**Felis catus Protein canopy homolog 3 (CNPY3)**

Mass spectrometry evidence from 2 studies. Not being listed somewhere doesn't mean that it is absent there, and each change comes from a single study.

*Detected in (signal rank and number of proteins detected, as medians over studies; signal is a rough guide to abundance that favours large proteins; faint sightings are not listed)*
* renal medulla  #1300 of 2400 (1 study)
* oocytes  #1900 of 3200 (1 study)
* renal cortex  #1800 of 2600 (1 study)